PF3D7_0412200, Uncharacterized protein in Plasmodium falciparum

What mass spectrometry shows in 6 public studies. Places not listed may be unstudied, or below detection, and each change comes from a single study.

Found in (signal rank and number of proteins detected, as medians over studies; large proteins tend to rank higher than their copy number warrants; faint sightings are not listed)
cultured cells (Plasmodium falciparum with Homo sapiens)  #1300 of 2600 (1 study)
stage V gametocytes  #1300 of 2300 (1 study)
cultured cells  #1600 of 3800 (2 studies, 1500 to 1800)
asexual blood stage (Plasmodium falciparum with Homo sapiens)  #2200 of 5900 (1 study)
gametocytes  #2200 of 4300 (1 study)

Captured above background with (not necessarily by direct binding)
streptavidin pull-downs from schizont-stage Plasmodium falciparum NF54 parasites cultured in human erythrocytes; PfSAMS-GFP-BirA pull-down vs wild-type NF54 control pull-down: quantified only in PfSAMS BioID (n=3)